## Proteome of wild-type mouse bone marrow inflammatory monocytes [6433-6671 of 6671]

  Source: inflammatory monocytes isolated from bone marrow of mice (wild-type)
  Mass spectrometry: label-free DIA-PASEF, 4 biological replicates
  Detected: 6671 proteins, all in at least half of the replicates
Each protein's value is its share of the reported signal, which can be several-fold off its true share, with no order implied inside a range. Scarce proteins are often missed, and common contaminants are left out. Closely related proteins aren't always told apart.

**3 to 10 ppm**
  5730455P16Rik [Q9CYI0]
  9930111J21Rik2 [Q5SVP2]
  Abca9 [Q8K449]
  Acad10 [Q8K370]
  Adat1 [Q9JHI2]
  Alg9 [Q8VDI9]
  Anapc4 [Q91W96]
  Ankzf1 [Q80UU1]
  Apc [Q61315]
  Apex2 [Q68G58]
  Arf2 [Q8BSL7]
  Arhgap19 [Q8BRH3]
  Arhgap21 [Q6DFV3]
  Arhgef39 [Q66JY6]
  Atg4c [Q811C2]
  Atp13a2 [Q9CTG6]
  Atp2a1 [Q8R429]
  Atpsckmt [Q9D1Z3]
  Atxn7l3 [A2AWT3]
  B3gat3 [P58158]
  Bad [Q61337]
  Banp [Q8VBU8]
  Bdp1 [Q571C7]
  Bfar [Q8R079]
  Bola3 [Q8CEI1]
  Btrc [Q3ULA2]
  Bub1 [O08901]
  C1galt1 [Q9JJ06]
  Casz1 [Q9CWL2]
  Ccr1 [P51675]
  Cdc27 [A2A6Q5]
  Cdc42bpg [Q80UW5]
  Cdc42ep4 [Q9JM96]
  Cenpn [Q9CZW2]
  Chchd7 [B1AXC7]
  Clca3a1 [Q9QX15]
  Clybl [Q8R4N0]
  Comtd1 [Q8BIG7]
  Cox6a1 [P43024]
  Crlf2 [A0A0G2JGP1]
  Csnk1g1 [Q8BTH8]
  Csnk1g2 [Q8BVP5]
  Dctd [Q8K2D6]
  Ddb2 [Q99J79]
  Def8 [Q99J78]
  Dhcr24 [Q8VCH6]
  Dnajc17 [Q91WT4]
  Dock6 [Q8VDR9]
  Donson [Q9QXP4]
  DSCC1 [Q14AI0]
  Dusp19 [Q8K4T5]
  Elovl1 [Q9JLJ5]
  Elovl5 [Q8BHI7]
  Emsy [Q8BMB0]
  Esrra [O08580]
  Etnk1 [Q9D4V0]
  Fam120b [Q6RI63]
  Fam221a [Q8C790]
  Fam241a [Q9CZL2]
  Fam78a [Q8C552]
  Fam89b [Q9QUI1]
  Fancg [Q9EQR6]
  Fbxl3 [Q8C4V4]
  Fbxo11 [Q7TPD1]
  Fbxo30 [Q8BJL1]
  Ferry3 [Q91YN0]
  Flywch1 [Q8CI03]
  Fndc3a [Q8BX90]
  Gcnt1 [Q09324]
  Ggnbp2 [Q5SV77]
  Ggps1 [Q9WTN0]
  Ghitm [Q91VC9]
  Gm49359 [Q14DI0]
  Golt1b [Q9CR60]
  Grcc10 [O35127]
  Gstk1 [Q9DCM2]
  H2-T24 [F8VQG4]
  H3c1/H3c2 [P68433]
  Hacd2 [Q9D3B1]
  Hemk2 [Q6SKR2]
  Icmt [Q9EQK7]
  Ifit1 [Q64282]
  Igf2bp3 [Q9CPN8]
  Igf2r [Q07113]
  Igkc [P01837]
  Igkv8-27 [A0A075B5N4]
  Iglc2 [P01844]
  Il3ra [P26952]
  Ing4 [Q8C0D7]
  Ints12 [Q9D168]
  Itgb1bp1 [O35671]
  Itgb2l [Q3UV74]
  Itpkb [B2RXC2]
  Kctd14 [A0A0U1RNG7]
  Kctd9 [D3YZ64]
  Kdelr2 [Q9CQM2]
  Kdm1b [Q8CIG3]
  Kdm5c [P41230]
  Kics2 [Q6P1I3]
  Limk1 [P53668]
  Lpcat4 [Q6NVG1]
  Lpl [P11152]
  Lrrc32 [G3XA59]
  Lrrk2 [Q5S006]
  Lyrm9 [Q3UN90]
  Map3k11 [Q80XI6]
  Marcksl1 [P28667]
  Mastl [Q8C0P0]
  Mcfd2 [Q8K5B2]
  Men1 [O88559]
  Mettl5 [Q8K1A0]
  Mfsd1 [Q9DC37]
  Mgat5 [Q8R4G6]
  Micu2 [Q8CD10]
  Mppe1 [Q80XL7]
  Mrpl10 [Q3TBW2]
  Mrpl19 [Q9D338]
  Mtmr4 [Q91XS1]
  Mtus1 [Q5HZI1]
  Myh1 [Q5SX40]
  Myom2 [Q14BI5]
  Ncoa7 [Q6DFV7]
  Ndst2 [P52850]
  Nlrc4 [Q3UP24]
  Nmnat1 [Q9EPA7]
  Nostrin [Q6WKZ7]
  Nqo1 [Q64669]
  Nsmce4a [G3XA30]
  Nudt15 [Q8BG93]
  Nudt3 [A0A338P7L3]
  Pex10 [B1AUE5]
  Pgk2 [P09041]
  Phf21a [Q6ZPK0]
  Pigg [D3Z3Y1]
  Pigq [Q9QYT7]
  Plaat3 [Q8R3U1]
  Platr25 [A0A1Y7VIS4]
  Plcg1 [Q62077]
  Plod2 [Q9R0B9]
  Ppic [P30412]
  Prg3 [Q9JL95]
  Pxk [Q8BX57]
  R3hdm2 [Q80TM6]
  Rap2a [Q80ZJ1]
  Rarg [P18911]
  Rbbp9 [O88851]
  Rbpms [Q9WVB0]
  Rhbdf2 [Q80WQ6]
  Rlf [A2A7F4]
  Rlig1 [Q8BHN7]
  Rmdn1 [Q9DCV4]
  Rmi1 [Q9D4G9]
  Rnf216 [P58283]
  Rnf6 [Q9DBU5]
  RO60 [O08848]
  Rplp1 [P47955]
  Scrn3 [Q3TMH2]
  Setdb2 [Q8C267]
  Sf3b4 [Q8QZY9]
  Slc25a32 [Q8BMG8]
  Slc35b1 [P97858]
  Slc9a6 [A1L3P4]
  Smim11 [Q99J19]
  Snapc3 [Q9D2C9]
  Spice1 [Q8C804]
  Stard5 [Q9EPQ7]
  Tada2b [D3Z4Z0]
  Taf3 [Q5HZG4]
  Tbc1d8b [A3KGB4]
  Tbp [P29037]
  Tfdp1 [Q08639]
  Timm21 [Q8CCM6]
  Tjap1 [Q9DCD5]
  Tmem168 [Q91VX9]
  Tmem263 [Q9DAM7]
  Tmtc4 [Q8BG19]
  Tnfrsf21 [Q9EPU5]
  Tnni2 [P13412]
  Tpgs1 [Q99MS8]
  Trit1 [Q80UN9]
  Trmu [Q9DAT5]
  Tspan31 [Q9CQ88]
  Tsr2 [Q8C8T8]
  Tubb4a [Q9D6F9]
  Tubb6 [Q922F4]
  U2af1l4 [Q8BGJ9]
  Usp12 [Q9D9M2]
  Usp16 [Q99LG0]
  Usp31 [E9Q6Y8]
  Usp37 [Q8C0R0]
  Usp40 [Q8BWR4]
  Usp45 [Q8K387]
  Vps37b [Q8R0J7]
  Wdr7 [Q920I9]
  Zbtb17 [Q60821]
  Zbtb20 [Q8K0L9]
  Zbtb22 [Q9Z0G7]
  Zbtb48 [Q1H9T6]
  Zcchc24 [B2RVL6]
  Zdhhc12 [Q8VC90]
  Zfp119b [A0A087WPI5]
  Zfp275 [G3X904]
  Zfp397 [Q7TNK4]
  Zfp41 [Q02526]
  Zfp809 [G3X9G7]
  Zfp955b [L7N232]
  Zfpm1 [O35615]
  Zfyve27 [Q3TXX3]
  Znf260 [Q62513]
  Znf526 [Q8BI66]
  Znhit3 [Q9CQK1]
  Zyg11b [Q3UFS0]

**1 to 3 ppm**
  Adam9 [Q61072]
  Cptp [Q8BS40]
  Dnah1 [E9Q8T7]
  Dop1a [Q8BL99]
  Fbxo42 [Q6PDJ6]
  H2-Aa [P14434]
  Mogat2 [Q80W94]
  Mybpc2 [Q5XKE0]
  Myh8 [P13542]
  Nlrp6 [Q91WS2]
  Npcd [F8VQB8]
  Odf2l [Q9D478]
  Orm1 [Q60590]
  Phykpl [Q8R1K4]
  Pja2 [Q80U04]
  Pmfbp1 [Q9WVQ0]
  Q9CR55 (UPF0547 protein C16orf87 homolog)
  Slc23a2 [A2ANL1]
  Smim14 [Q91VT8]
  Tmem256 [Q5F285]
  Vash1 [Q8C1W1]
  Wdfy1 [E9Q4P1]
  Zfp958 [F6R9A8]

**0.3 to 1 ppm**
  Dnah10 [D3YYQ8]
  Kctd8 [Q50H33]
  Taf8 [Q9EQH4]

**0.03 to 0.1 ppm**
  Dmxl2 [Q8BPN8]